ACBD5 (Acyl-CoA binding domain containing 5), Chlorocebus sabaeus [A0A0D9RH91]

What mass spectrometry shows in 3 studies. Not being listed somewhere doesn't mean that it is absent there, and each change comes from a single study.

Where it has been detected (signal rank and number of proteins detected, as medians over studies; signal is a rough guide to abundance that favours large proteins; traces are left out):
  Vero E6 cells; no. 2900 of 6100 (1 study)
  Vero E6 cells (Chlorocebus sabaeus with Severe acute respiratory syndrome coronavirus 2); no. 2700 of 5300 (2 studies, 2600 to 2900)
  COS-7 cells; no. 5000 of 7900 (1 study)